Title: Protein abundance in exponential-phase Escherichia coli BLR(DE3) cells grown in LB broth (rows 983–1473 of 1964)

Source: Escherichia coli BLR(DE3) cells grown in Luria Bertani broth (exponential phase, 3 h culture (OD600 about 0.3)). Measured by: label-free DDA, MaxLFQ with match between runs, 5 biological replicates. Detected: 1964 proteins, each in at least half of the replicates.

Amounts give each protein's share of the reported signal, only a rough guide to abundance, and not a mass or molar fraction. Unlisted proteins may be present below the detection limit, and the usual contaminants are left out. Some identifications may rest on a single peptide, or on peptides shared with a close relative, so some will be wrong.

gene,accession,protein name,share (ppm)
artJ,P30860,ABC transporter arginine-binding protein 1,100
ispA,P22939,Farnesyl diphosphate synthase,100
puuC,P23883,NADP/NAD-dependent aldehyde dehydrogenase PuuC,100
hmp,P24232,Flavohemoprotein,100
tatB,P69425,Sec-independent protein translocase protein TatB,100
murC,P17952,UDP-N-acetylmuramate--L-alanine ligase,100
yphC,P77360,Uncharacterized zinc-type alcohol dehydrogenase-like protein YphC,100
ybfF,P75736,Esterase YbfF,100
orn,P0A784,Oligoribonuclease,100
yfcH,P77775,Epimerase family protein YfcH,100
treC,P28904,Trehalose-6-phosphate hydrolase,100
prfB,P07012,Peptide chain release factor RF2,100
aceK,P11071,Isocitrate dehydrogenase kinase/phosphatase,100
ldcA,P76008,Murein tetrapeptide carboxypeptidase,100
gmhB,P63228,"D-glycero-beta-D-manno-heptose-1,7-bisphosphate 7-phosphatase",100
aroC,P12008,Chorismate synthase,100
yafV,Q47679,Omega-amidase YafV,100
ddpA,P76128,"Probable D,D-dipeptide-binding periplasmic protein DdpA",100
ynjE,P78067,Thiosulfate sulfurtransferase YnjE,100
fucU,P0AEN8,L-fucose mutarotase,99
alaA,P0A959,Glutamate-pyruvate aminotransferase AlaA,99
cusC,P77211,Cation efflux system protein CusC,99
fadD,P69451,Long-chain-fatty-acid--CoA ligase,99
manZ,P69805,PTS system mannose-specific EIID component,99
purC,P0A7D7,Phosphoribosylaminoimidazole-succinocarboxamide synthase,99
amn,P0AE12,AMP nucleosidase,98
cysH,P17854,Phosphoadenosine 5'-phosphosulfate reductase,98
pntA,P07001,NAD(P) transhydrogenase subunit alpha,98
rffH,P61887,Glucose-1-phosphate thymidylyltransferase 2,98
nfi,P68739,Endonuclease V,97
csdA,Q46925,Cysteine desulfurase CsdA,97
radA,P24554,DNA repair protein RadA,97
lgt,P60955,Phosphatidylglycerol--prolipoprotein diacylglyceryl transferase,96
astE,P76215,Succinylglutamate desuccinylase,96
mukE,P22524,Chromosome partition protein MukE,96
mdaB,P0AEY5,NADPH:quinone oxidoreductase MdaB,96
yfcE,P67095,Phosphodiesterase YfcE,96
epd,P0A9B6,D-erythrose-4-phosphate dehydrogenase,96
ugpC,P10907,sn-glycerol-3-phosphate import ATP-binding protein UgpC,96
zapA,P0ADS2,Cell division protein ZapA,95
ppk,P0A7B1,Polyphosphate kinase,95
tatD,P27859,3'-5' ssDNA/RNA exonuclease TatD,95
yegD,P36928,Uncharacterized chaperone protein YegD,95
pepT,P29745,Peptidase T,95
zapB,P0AF36,Cell division protein ZapB,95
rlmG,P42596,Ribosomal RNA large subunit methyltransferase G,95
macA,P75830,Macrolide export protein MacA,94
truD,Q57261,tRNA pseudouridine synthase D,94
rlhA,P76104,23S rRNA 5-hydroxycytidine C2501 synthase,94
cmoB,P76291,tRNA U34 carboxymethyltransferase,94
trpC,P00909,Tryptophan biosynthesis protein TrpCF,94
iscX,P0C0L9,Protein IscX,93
moeA,P12281,Molybdopterin molybdenumtransferase,93
ligA,P15042,DNA ligase,93
yigL,P27848,Pyridoxal phosphate phosphatase YigL,93
ribC,P0AFU8,Riboflavin synthase,93
pyrB,P0A786,Aspartate carbamoyltransferase catalytic subunit,93
parE,P20083,DNA topoisomerase 4 subunit B,92
mnmE,P25522,tRNA modification GTPase MnmE,92
spy,P77754,Periplasmic chaperone Spy,92
aroE,P15770,Shikimate dehydrogenase (NADP(+)),92
msrC,P76270,Free methionine-R-sulfoxide reductase,92
ypfH,P76561,Esterase YpfH,91
ebgR,P06846,HTH-type transcriptional regulator EbgR,91
prpC,P31660,2-methylcitrate synthase,91
wecG,P27836,UDP-N-acetyl-D-mannosaminuronic acid transferase,90
pcnB,P0ABF1,Poly(A) polymerase I,90
yceB,P0AB26,Uncharacterized lipoprotein YceB,90
rdgC,P36767,Recombination-associated protein RdgC,90
fecB,P15028,Fe(3+) dicitrate-binding periplasmic protein FecB,90
aceB,P08997,Malate synthase A,90
dhaM,P37349,"PEP-dependent dihydroxyacetone kinase, phosphoryl donor subunit DhaM",89
yeiE,P0ACR4,Uncharacterized HTH-type transcriptional regulator YeiE,89
lon,P0A9M0,Lon protease,89
eutM,P0ABF4,Bacterial microcompartment shell protein EutM,89
cmoA,P76290,Carboxy-S-adenosyl-L-methionine synthase,88
btuE,P06610,Thioredoxin/glutathione peroxidase BtuE,88
mtlD,P09424,Mannitol-1-phosphate 5-dehydrogenase,88
bolA,P0ABE2,DNA-binding transcriptional regulator BolA,88
dnaG,P0ABS5,DNA primase,88
csqR,P32144,HTH-type transcriptional repressor CsqR,88
chbB,P69795,"PTS system N,N'-diacetylchitobiose-specific EIIB component",88
lpxM,P24205,Lipid A biosynthesis myristoyltransferase,88
tolQ,P0ABU9,Tol-Pal system protein TolQ,87
purL,P15254,Phosphoribosylformylglycinamidine synthase,87
yqjG,P42620,Glutathionyl-hydroquinone reductase YqjG,87
rluD,P33643,Ribosomal large subunit pseudouridine synthase D,87
xylF,P37387,D-xylose-binding periplasmic protein,87
tyrR,P07604,HTH-type transcriptional regulatory protein TyrR,87
glk,P0A6V8,Glucokinase,87
yjdM,P0AFJ1,Protein YjdM,87
yeeN,P0A8A2,Probable transcriptional regulatory protein YeeN,87
fdhE,P13024,Protein FdhE,86
hemD,P09126,Uroporphyrinogen-III synthase,86
sseB,P0AFZ1,Protein SseB,86
truB,P60340,tRNA pseudouridine synthase B,86
purH,P15639,Bifunctional purine biosynthesis protein PurH,86
yjaH,P32681,Uncharacterized protein YjaH,86
glrR,P0AFU4,Transcriptional regulatory protein GlrR,86
prfA,P0A7I0,Peptide chain release factor RF1,85
dnaN,P0A988,Beta sliding clamp,85
ilvG,P0DP89,Putative acetolactate synthase isozyme 2 large subunit,85
aas,P31119,Bifunctional protein Aas,85
mdoH,P62517,Glucans biosynthesis glucosyltransferase H,85
hyi,P30147,Hydroxypyruvate isomerase,85
lhr,P30015,Lhr helicase/uracil glycosylase,85
nlpA,P04846,Lipoprotein 28,85
ybjI,P75809,5-amino-6-(5-phospho-D-ribitylamino)uracil phosphatase YbjI,85
rsxG,P77285,Ion-translocating oxidoreductase complex subunit G,84
yqaB,P77475,Fructose-1-phosphate phosphatase YqaB,84
aroF,P00888,"Phospho-2-dehydro-3-deoxyheptonate aldolase, Tyr-sensitive",84
aroH,P00887,"Phospho-2-dehydro-3-deoxyheptonate aldolase, Trp-sensitive",84
gstB,P0ACA7,Glutathione S-transferase GstB,84
ispE,P62615,4-diphosphocytidyl-2-C-methyl-D-erythritol kinase,84
dsbD,P36655,Thiol:disulfide interchange protein DsbD,84
yagU,P0AAA1,Inner membrane protein YagU,84
lpxT,P76445,Lipid A 1-diphosphate synthase,84
ygfB,P0A8C4,UPF0149 protein YgfB,83
pqiB,P43671,Intermembrane transport protein PqiB,83
ltaE,P75823,Low specificity L-threonine aldolase,83
coaA,P0A6I3,Pantothenate kinase,83
rlmB,P63177,23S rRNA (guanosine-2'-O-)-methyltransferase RlmB,83
garL,P23522,5-keto-4-deoxy-D-glucarate aldolase,83
surE,P0A840,5'/3'-nucleotidase SurE,83
murD,P14900,UDP-N-acetylmuramoylalanine--D-glutamate ligase,83
fruA,P20966,PTS system fructose-specific EIIB'BC component,83
lldD,P33232,L-lactate dehydrogenase,82
asnB,P22106,Asparagine synthetase B [glutamine-hydrolyzing],82
pdxH,P0AFI7,Pyridoxine/pyridoxamine 5'-phosphate oxidase,82
birA,P06709,Bifunctional ligase/repressor BirA,82
zur,P0AC51,Zinc uptake regulation protein,81
baeR,P69228,Transcriptional regulatory protein BaeR,81
hemN,P32131,Oxygen-independent coproporphyrinogen III oxidase,81
murF,P11880,UDP-N-acetylmuramoyl-tripeptide--D-alanyl-D-alanine ligase,81
lpxK,P27300,Tetraacyldisaccharide 4'-kinase,81
dsbE,P0AA86,Thiol:disulfide interchange protein DsbE,81
dgoD,Q6BF17,D-galactonate dehydratase,81
sspB,P0AFZ3,Stringent starvation protein B,80
ilvB,P08142,Acetolactate synthase isozyme 1 large subunit,80
amiB,P26365,N-acetylmuramoyl-L-alanine amidase AmiB,80
preT,P76440,NAD-dependent dihydropyrimidine dehydrogenase subunit PreT,80
ptsP,P37177,Phosphoenolpyruvate-dependent phosphotransferase system,80
secY,P0AGA2,Protein translocase subunit SecY,80
hemE,P29680,Uroporphyrinogen decarboxylase,80
alsB,P39265,D-allose-binding periplasmic protein,80
gltD,P09832,Glutamate synthase [NADPH] small chain,80
dusB,P0ABT5,tRNA-dihydrouridine synthase B,79
agaR,P0ACK2,Putative aga operon transcriptional repressor,79
fdhD,P32177,Sulfur carrier protein FdhD,79
msrA,P0A744,Peptide methionine sulfoxide reductase MsrA,79
hrpA,P43329,ATP-dependent RNA helicase HrpA,79
iraP,P0AAN9,Anti-adapter protein IraP,79
osmY,P0AFH8,Osmotically-inducible protein Y,79
argP,P0A8S1,HTH-type transcriptional regulator ArgP,78
dbpA,P21693,ATP-dependent RNA helicase DbpA,78
fabY,P0ADQ2,Probable acyltransferase FabY,78
cpdA,P0AEW4,"3',5'-cyclic adenosine monophosphate phosphodiesterase CpdA",77
ytfE,P69506,Iron-sulfur cluster repair protein YtfE,77
recC,P07648,RecBCD enzyme subunit RecC,77
metC,P06721,Cystathionine beta-lyase MetC,77
creA,P0AE91,Protein CreA,76
metL,P00562,Bifunctional aspartokinase/homoserine dehydrogenase 2,76
ssnA,Q46812,Putative aminohydrolase SsnA,76
flgE,P75937,Flagellar hook protein FlgE,76
pitA,P0AFJ7,Low-affinity inorganic phosphate transporter PitA,76
proXp-y,P64483,Multifunctional Ser/Thr-tRNA deacylase ProXp-y,75
hisA,P10371,1-(5-phosphoribosyl)-5-[(5-phosphoribosylamino)methylideneamino] imidazole-4-carboxamide isomerase,75
ecnB,P0ADB7,Entericidin B,75
smrA,P76053,Probable DNA endonuclease SmrA,75
alr,P0A6B4,"Alanine racemase, biosynthetic",74
selB,P14081,Selenocysteine-specific elongation factor,74
rsuA,P0AA43,Ribosomal small subunit pseudouridine synthase A,74
rcsF,P69411,Outer membrane lipoprotein RcsF,74
ygaP,P55734,Thiosulfate sulfurtransferase YgaP,74
yajO,P77735,1-deoxyxylulose-5-phosphate synthase YajO,73
phoH,P0A9K1,Protein PhoH,73
dcuA,P0ABN5,C4-dicarboxylate transporter DcuA,73
gmk,P60546,Guanylate kinase,73
nadB,P10902,L-aspartate oxidase,73
avtA,P09053,Valine--pyruvate aminotransferase,72
cysD,P21156,Sulfate adenylyltransferase subunit 2,72
fpr,P28861,Flavodoxin/ferredoxin--NADP reductase,72
rpoN,P24255,RNA polymerase sigma-54 factor,72
phoB,P0AFJ5,Phosphate regulon transcriptional regulatory protein PhoB,72
yeiG,P33018,S-formylglutathione hydrolase YeiG,72
yhhW,P46852,"Quercetin 2,3-dioxygenase",72
maoP,P0ADN2,Macrodomain Ori protein,72
ribF,P0AG40,Bifunctional riboflavin kinase/FMN adenylyltransferase,72
yjjA,P18390,Uncharacterized protein YjjA,71
ilvH,P00894,Acetolactate synthase isozyme 3 small subunit,71
ispD,Q46893,2-C-methyl-D-erythritol 4-phosphate cytidylyltransferase,71
cysA,P16676,Sulfate/thiosulfate import ATP-binding protein CysA,71
cspG,P0A978,Cold shock-like protein CspG,71
sdhE,P64559,FAD assembly factor SdhE,70
poxB,P07003,Pyruvate dehydrogenase [ubiquinone],69
thiB,P31550,Thiamine-binding periplasmic protein,69
uspD,P0AAB8,Universal stress protein D,69
yibT,Q2M7R5,Uncharacterized protein YibT,69
mqo,P33940,Malate:quinone oxidoreductase,69
yaeQ,P0AA97,Uncharacterized protein YaeQ,68
fadM,P77712,Long-chain acyl-CoA thioesterase FadM,68
malF,P02916,Maltose/maltodextrin transport system permease protein MalF,68
zntA,P37617,Zinc/cadmium/lead-transporting P-type ATPase,68
btuR,P0A9H5,Corrinoid adenosyltransferase,68
leuB,P30125,3-isopropylmalate dehydrogenase,68
preA,P25889,NAD-dependent dihydropyrimidine dehydrogenase subunit PreA,68
trxC,P0AGG4,Thioredoxin 2,68
relA,P0AG20,GTP pyrophosphokinase,68
allE,P75713,(S)-ureidoglycine aminohydrolase,68
patD,P77674,Gamma-aminobutyraldehyde dehydrogenase,68
murI,P22634,Glutamate racemase,68
nupC,P0AFF2,Nucleoside permease NupC,68
pncB,P18133,Nicotinate phosphoribosyltransferase,68
pspE,P23857,Thiosulfate sulfurtransferase PspE,67
ybaE,P46890,Uncharacterized protein YbaE,67
hdhA,P0AET8,7alpha-hydroxysteroid dehydrogenase,67
aroB,P07639,3-dehydroquinate synthase,67
lysC,P08660,Lysine-sensitive aspartokinase 3,67
patZ,P76594,Peptidyl-lysine N-acetyltransferase PatZ,67
lptC,P0ADV9,Lipopolysaccharide export system protein LptC,67
azoR,P41407,FMN-dependent NADH:quinone oxidoreductase,67
pdxK,P40191,Pyridoxine/pyridoxal/pyridoxamine kinase,67
paeA,P0AE45,Polyamine export protein,66
mprA,P0ACR9,Transcriptional repressor MprA,66
uidR,P0ACT6,HTH-type transcriptional regulator UidR,66
yfaY,P77808,NMN amidohydrolase-like protein YfaY,66
cytR,P0ACN7,HTH-type transcriptional repressor CytR,66
prkB,P0AEX5,Probable phosphoribulokinase,66
ansB,P00805,L-asparaginase 2,66
ftsE,P0A9R7,Cell division ATP-binding protein FtsE,66
fbaB,P0A991,Fructose-bisphosphate aldolase class 1,65
yaeP,P0A8K5,UPF0253 protein YaeP,65
mukF,P60293,Chromosome partition protein MukF,65
yiiM,P32157,Protein YiiM,65
xylA,P00944,Xylose isomerase,65
eptB,P37661,Kdo(2)-lipid A phosphoethanolamine 7''-transferase,65
yccS,P75870,Inner membrane protein YccS,64
mutT,P08337,8-oxo-dGTP diphosphatase,64
miaA,P16384,tRNA dimethylallyltransferase,64
mak,P23917,Fructokinase,64
cycA,P0AAE0,D-serine/D-alanine/glycine transporter,63
yjiL,P39383,Uncharacterized protein YjiL,63
yobA,P0AA57,Protein YobA,63
yibF,P0ACA1,Uncharacterized GST-like protein YibF,63
ybhB,P12994,UPF0098 protein YbhB,63
yigB,P0ADP0,5-amino-6-(5-phospho-D-ribitylamino)uracil phosphatase YigB,63
yqjI,P64588,Transcriptional regulator YqjI,63
adhP,P39451,"Alcohol dehydrogenase, propanol-preferring",63
yjiA,P24203,Zinc chaperone YjiA,63
tsaE,P0AF67,tRNA threonylcarbamoyladenosine biosynthesis protein TsaE,63
glgB,P07762,"1,4-alpha-glucan branching enzyme GlgB",62
rbsK,P0A9J6,Ribokinase,62
darP,P0A8X0,Dual-action ribosomal maturation protein DarP,62
potG,P31134,Putrescine transport ATP-binding protein PotG,62
gntK,P46859,Thermoresistant gluconokinase,62
purM,P08178,Phosphoribosylformylglycinamidine cyclo-ligase,62
yihX,P0A8Y3,Alpha-D-glucose 1-phosphate phosphatase YihX,62
gudD,P0AES2,Glucarate dehydratase,62
yciN,P0AB61,Protein YciN,62
rdsA,P37631,Ribosomal RNA dihydrouridine synthase,62
pdxA,P19624,4-hydroxythreonine-4-phosphate dehydrogenase,62
murQ,P76535,N-acetylmuramic acid 6-phosphate etherase,62
ivy,P0AD59,Inhibitor of vertebrate lysozyme,61
ung,P12295,Uracil-DNA glycosylase,61
ypeA,P76539,Acetyltransferase YpeA,61
yfcD,P65556,Uncharacterized Nudix hydrolase YfcD,61
mutM,P05523,Formamidopyrimidine-DNA glycosylase,61
yecJ,P0AD10,Uncharacterized protein YecJ,61
rsfS,P0AAT6,Ribosomal silencing factor RsfS,61
yigI,P0ADP2,Medium/long-chain acyl-CoA thioesterase YigI,61
bioH,P13001,Pimeloyl-[acyl-carrier protein] methyl ester esterase,61
yciT,P76034,Uncharacterized HTH-type transcriptional regulator YciT,61
uxaB,P0A6L7,Altronate oxidoreductase,60
hisI,P06989,Histidine biosynthesis bifunctional protein HisIE,60
allR,P0ACN4,HTH-type transcriptional repressor AllR,60
glnG,P0AFB8,DNA-binding transcriptional regulator NtrC,60
alaC,P77434,Glutamate-pyruvate aminotransferase AlaC,59
sbcC,P13458,Nuclease SbcCD subunit C,59
malG,P68183,Maltose/maltodextrin transport system permease protein MalG,59
ansA,P0A962,L-asparaginase 1,59
tsaB,P76256,tRNA threonylcarbamoyladenosine biosynthesis protein TsaB,59
lpxB,P10441,Lipid-A-disaccharide synthase,59
thiL,P0AGG0,Thiamine-monophosphate kinase,59
rsmE,P0AGL7,Ribosomal RNA small subunit methyltransferase E,59
dacC,P08506,D-alanyl-D-alanine carboxypeptidase DacC,59
sufC,P77499,Probable ATP-dependent transporter SufC,58
nagC,P0AF20,DNA-binding transcriptional dual regulator NagC,58
sad,P76149,Succinate semialdehyde dehydrogenase [NAD(P)+] Sad,58
glxR,P77161,2-hydroxy-3-oxopropionate reductase,58
yfcZ,P0AD33,UPF0381 protein YfcZ,58
yjgR,P39342,Uncharacterized protein YjgR,58
rnc,P0A7Y0,Ribonuclease 3,58
chrR,P0AGE6,Quinone reductase,58
metAS,P07623,Homoserine O-succinyltransferase,58
pdeK,P37649,Probable cyclic di-GMP phosphodiesterase PdeK,58
ribD,P25539,Riboflavin biosynthesis protein RibD,58
lldR,P0ACL7,Putative L-lactate dehydrogenase operon regulatory protein,57
hslR,P0ACG8,Heat shock protein 15,57
apaG,P62672,Protein ApaG,57
mngR,P13669,Mannosyl-D-glycerate transport/metabolism system repressor MngR,57
mutL,P23367,DNA mismatch repair protein MutL,57
ybdG,P0AAT4,Mechanosensing system component YbdG,57
argA,P0A6C5,Amino-acid acetyltransferase,57
htpX,P23894,Protease HtpX,57
ubiH,P25534,2-octaprenyl-6-methoxyphenol hydroxylase,56
rlmA,P36999,23S rRNA (guanine(745)-N(1))-methyltransferase,56
gsiA,P75796,Glutathione import ATP-binding protein GsiA,56
mscK,P77338,Mechanosensitive channel MscK,56
tusE,P0AB18,Sulfurtransferase TusE,56
aroL,P0A6E1,Shikimate kinase 2,56
dkgB,P30863,Methylglyoxal reductase DkgB,56
talA,P0A867,Transaldolase A,56
ybhK,P75767,Putative gluconeogenesis factor,55
yebE,P33218,Inner membrane protein YebE,55
hexR,P46118,HTH-type transcriptional regulator HexR,55
cmk,P0A6I0,Cytidylate kinase,55
ibpA,P0C054,Small heat shock protein IbpA,55
cysC,P0A6J1,Adenylyl-sulfate kinase,55
trkA,P0AGI8,Trk system potassium uptake protein TrkA,55
ygiM,P0ADT8,Uncharacterized protein YgiM,54
yejM,P0AD27,Inner membrane protein YejM,54
tauA,Q47537,Taurine-binding periplasmic protein,54
rplW,P0ADZ0,Large ribosomal subunit protein uL23,54
metF,P0AEZ1,"5,10-methylenetetrahydrofolate reductase",54
yahK,P75691,Aldehyde reductase YahK,53
slyA,P0A8W2,Transcriptional regulator SlyA,53
thrB,P00547,Homoserine kinase,53
fabR,P0ACU5,HTH-type transcriptional repressor FabR,53
mdoB,P39401,Phosphoglycerol transferase I,53
yaiW,P77562,Uncharacterized protein YaiW,52
moaD,P30748,Molybdopterin synthase sulfur carrier subunit,52
yafJ,Q47147,Putative glutamine amidotransferase YafJ,52
araG,P0AAF3,Arabinose import ATP-binding protein AraG,52
rseB,P0AFX9,Sigma-E factor regulatory protein RseB,52
nrdD,P28903,Anaerobic ribonucleoside-triphosphate reductase,51
yecM,P52007,Protein YecM,51
yqeA,Q46807,Carbamate kinase-like protein YqeA,51
diaA,P66817,DnaA initiator-associating protein DiaA,51
dapF,P0A6K1,Diaminopimelate epimerase,51
ygfM,P64557,Uncharacterized protein YgfM,51
puuR,P0A9U6,HTH-type transcriptional regulator PuuR,51
dmlA,P76251,D-malate dehydrogenase [decarboxylating],51
yahJ,P77554,Uncharacterized protein YahJ,51
hemH,P23871,Ferrochelatase,51
mreC,P16926,Cell shape-determining protein MreC,51
mglC,P23200,Galactose/methyl galactoside import permease protein MglC,50
lolD,P75957,Lipoprotein-releasing system ATP-binding protein LolD,50
ybiV,P75792,Sugar phosphatase YbiV,50
ybeL,P0AAT9,Uncharacterized protein YbeL,50
yqeF,Q46939,Probable acetyl-CoA acetyltransferase,49
sbcB,P04995,Exodeoxyribonuclease I,48
grxA,P68688,Glutaredoxin 1,48
ubiC,P26602,Chorismate pyruvate-lyase,48
fadR,P0A8V6,Fatty acid metabolism regulator protein,48
lptG,P0ADC6,Lipopolysaccharide export system permease protein LptG,48
nuoL,P33607,NADH-quinone oxidoreductase subunit L,48
ilvN,P0ADF8,Acetolactate synthase isozyme 1 small subunit,48
macB,P75831,Macrolide export ATP-binding/permease protein MacB,47
nanE,P0A761,Putative N-acetylmannosamine-6-phosphate 2-epimerase,47
rlmH,P0A8I8,Ribosomal RNA large subunit methyltransferase H,47
mltG,P28306,Endolytic murein transglycosylase,47
moaA,P30745,"GTP 3',8-cyclase",47
sbmC,P33012,DNA gyrase inhibitor,47
speC,P21169,Constitutive ornithine decarboxylase,47
hda,P69931,DnaA regulatory inactivator Hda,47
kdsD,P45395,Arabinose 5-phosphate isomerase KdsD,47
coaD,P0A6I6,Phosphopantetheine adenylyltransferase,47
ydhQ,P77552,Protein YdhQ,47
ybaK,P0AAR3,Cys-tRNA(Pro)/Cys-tRNA(Cys) deacylase YbaK,46
hcxB,P30178,Hydroxycarboxylate dehydrogenase B,46
cspE,P0A972,Cold shock-like protein CspE,46
yaiL,P51024,Uncharacterized protein YaiL,46
ppx,P0AFL6,Exopolyphosphatase,46
ydiY,P76206,Uncharacterized protein YdiY,46
murB,P08373,UDP-N-acetylenolpyruvoylglucosamine reductase,46
inaA,P27294,Protein InaA,46
rsmB,P36929,Ribosomal RNA small subunit methyltransferase B,45
tdk,P23331,Thymidine kinase,45
glxK,P77364,Glycerate 3-kinase,45
clsA,P0A6H8,Cardiolipin synthase A,45
purD,P15640,Phosphoribosylamine--glycine ligase,45
ycbZ,P75867,Putative Lon protease homolog,45
mobB,P32125,Molybdopterin-guanine dinucleotide biosynthesis adapter protein,45
yheS,P63389,Probable ATP-binding protein YheS,45
yoaA,P76257,ATP-dependent DNA helicase YoaA,44
cecR,P0ACU0,HTH-type transcriptional dual regulator CecR,44
udk,P0A8F4,Uridine kinase,44
ychA,P0AGM5,UPF0162 protein YchA,44
yafC,P30864,Uncharacterized HTH-type transcriptional regulator YafC,44
zapE,P64612,Cell division protein ZapE,44
gcvH,P0A6T9,Glycine cleavage system H protein,44
trpR,P0A881,Trp operon repressor,44
ecpR,P71301,HTH-type transcriptional regulator EcpR,44
aaeR,P67662,HTH-type transcriptional activator AaeR,44
betT,P0ABC9,High-affinity choline transport protein,43
bcsG,P37659,Cellulose biosynthesis protein BcsG,43
hisC,P06986,Histidinol-phosphate aminotransferase,43
yphE,P77509,Uncharacterized ABC transporter ATP-binding protein YphE,43
hycI,P0AEV9,Hydrogenase 3 maturation protease,43
rsgA,P39286,Small ribosomal subunit biogenesis GTPase RsgA,43
mgsA,P0A731,Methylglyoxal synthase,43
fhuE,P16869,Hydroxamate siderophore receptor FhuE,43
garD,P39829,Galactarate dehydratase (L-threo-forming),43
hrpB,P37024,ATP-dependent RNA helicase HrpB,43
frmR,P0AAP3,Transcriptional repressor FrmR,43
mscM,P39285,Miniconductance mechanosensitive channel MscM,43
ybbO,P0AFP4,Uncharacterized oxidoreductase YbbO,43
abgA,P77357,p-aminobenzoyl-glutamate hydrolase subunit A,42
degS,P0AEE3,Serine endoprotease DegS,42
sufS,P77444,Cysteine desulfurase,42
yacL,P0A8E5,UPF0231 protein YacL,42
livK,P04816,Leucine-specific-binding protein,42
gph,P32662,Phosphoglycolate phosphatase,42
phoU,P0A9K7,Phosphate-specific transport system accessory protein PhoU,42
yebV,P64503,Uncharacterized protein YebV,42
trmD,P0A873,tRNA (guanine-N(1)-)-methyltransferase,42
queE,P64554,7-carboxy-7-deazaguanine synthase,42
pbpG,P0AFI5,D-alanyl-D-alanine endopeptidase,41
yjbB,P0AF43,Putative inorganic phosphate export protein YjbB,41
rpoE,P0AGB6,ECF RNA polymerase sigma-E factor,41
cyaA,P00936,Adenylate cyclase,41
mraZ,P22186,Transcriptional regulator MraZ,41
trmA,P23003,tRNA/tmRNA (uracil-C(5))-methyltransferase,41
trmO,P28634,tRNA (adenine(37)-N6)-methyltransferase,41
ybjP,P75818,Uncharacterized lipoprotein YbjP,40
fruK,P0AEW9,1-phosphofructokinase,40
rfbD,P37760,dTDP-4-dehydrorhamnose reductase,40
yeiQ,P33029,Uncharacterized oxidoreductase YeiQ,40
glaH,P76621,Glutarate 2-hydroxylase,40
cadA,P0A9H3,Inducible lysine decarboxylase,40
damX,P11557,Cell division protein DamX,39
cdh,P06282,CDP-diacylglycerol pyrophosphatase,39
pxpB,P0AAV4,5-oxoprolinase subunit B,39
ribA,P0A7I7,GTP cyclohydrolase-2,39
yrfG,P64636,GMP/IMP nucleotidase YrfG,39
rlpA,P10100,Endolytic peptidoglycan transglycosylase RlpA,39
cysE,P0A9D4,Serine acetyltransferase,39
rcsC,P0DMC5,Sensor histidine kinase RcsC,39
ycaC,P21367,Probable hydrolase YcaC,39
mglB,P0AEE5,D-galactose/methyl-galactoside binding periplasmic protein MglB,39
ravA,P31473,Regulatory ATPase RavA,39
ugpQ,P10908,"Glycerophosphodiester phosphodiesterase, cytoplasmic",39
holC,P28905,DNA polymerase III subunit chi,39
sapF,P0AAH8,Putrescine export system ATP-binding protein SapF,38
hipA,P23874,Serine/threonine-protein kinase toxin HipA,38
betA,P17444,Oxygen-dependent choline dehydrogenase,38
ratB,P52119,UPF0125 protein RatB,38
gppA,P25552,"Guanosine-5'-triphosphate,3'-diphosphate pyrophosphatase",38
moaE,P30749,Molybdopterin synthase catalytic subunit,38
pdhR,P0ACL9,Pyruvate dehydrogenase complex repressor,38
tktB,P33570,Transketolase 2,38
waaA,P0AC75,3-deoxy-D-manno-octulosonic acid transferase,38
ycbJ,P0AB03,Uncharacterized protein YcbJ,38
ilvI,P00893,Acetolactate synthase isozyme 3 large subunit,38
entB,P0ADI4,Enterobactin synthase component B,38
xseB,P0A8G9,Exodeoxyribonuclease 7 small subunit,38
yfbR,P76491,5'-deoxynucleotidase YfbR,37
kch,P31069,Voltage-gated potassium channel Kch,37
yfgJ,P76575,Uncharacterized protein YfgJ,37
btsR,P0AFT5,Transcriptional regulatory protein BtsR,37
chbG,P37794,Chitooligosaccharide deacetylase ChbG,37
envC,P37690,Murein hydrolase activator EnvC,37
yihI,P0A8H6,Der GTPase-activating protein YihI,37
yhiI,P37626,Uncharacterized protein YhiI,37
exuR,P0ACL2,Exu regulon transcriptional regulator,37
nuoA,P0AFC3,NADH-quinone oxidoreductase subunit A,37
ygdG,P38506,Flap endonuclease Xni,37
rep,P09980,ATP-dependent DNA helicase Rep,37
glcE,P52073,Glycolate oxidase subunit GlcE,37
lplA,P32099,Lipoate-protein ligase A,36
coaE,P0A6I9,Dephospho-CoA kinase,36
ykgG,P77433,Uncharacterized protein YkgG,36
yqjD,P64581,Uncharacterized protein YqjD,36
eutL,P76541,Bacterial microcompartment shell protein EutL,36
mrp,P0AF08,Iron-sulfur cluster carrier protein,36
pstB,P0AAH0,Phosphate import ATP-binding protein PstB,36
nadR,P27278,Trifunctional NAD biosynthesis/regulator protein NadR,36
punC,P37597,Purine nucleoside transporter,36
purK,P09029,N5-carboxyaminoimidazole ribonucleotide synthase,36
yggN,P0ADS9,Uncharacterized protein YggN,36
rarA,P0AAZ4,Replication-associated recombination protein A,36
lepB,P00803,Signal peptidase I,35
dsdA,P00926,D-serine dehydratase,35
sodC,P0AGD1,Superoxide dismutase [Cu-Zn],35
sbcD,P0AG76,Nuclease SbcCD subunit D,35
yjiN,P39385,Uncharacterized protein YjiN,35
tabA,P0AF96,Toxin-antitoxin biofilm protein TabA,35
rbsD,P04982,D-ribose pyranase,35
yffB,P24178,Protein YffB,35
ubiI,P25535,2-octaprenylphenol hydroxylase,35
slt,P0AGC3,Soluble lytic murein transglycosylase,35